# Chlorocebus sabaeus YWHAZ – 14_3_3 domain-containing protein

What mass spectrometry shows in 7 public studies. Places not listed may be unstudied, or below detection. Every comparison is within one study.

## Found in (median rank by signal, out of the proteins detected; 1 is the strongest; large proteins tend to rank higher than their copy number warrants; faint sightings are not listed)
COS-7 cells; rank 25 of 7900 (1 study)
Vero E6 cells (Chlorocebus sabaeus with Severe acute respiratory syndrome coronavirus 2); rank 41 of 2900 (6 studies, 30 to 550)
Vero E6 cells; rank 420 of 5100 (2 studies, 130 to 720)